# OJ1607A12.5 – Glutathione reductase, Oryza sativa

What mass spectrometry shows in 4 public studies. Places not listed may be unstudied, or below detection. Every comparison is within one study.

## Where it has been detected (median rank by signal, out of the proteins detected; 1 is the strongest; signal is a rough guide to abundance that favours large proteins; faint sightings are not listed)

- seedling — #440 of 4200 (1 study)
- leaf — #1500 of 7800 (3 studies, 350 to 2300)
- seed — #2800 of 6000 (1 study)

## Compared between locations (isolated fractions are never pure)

- Oryza sativa | seed vs leaf | 2.5x lower (n=3)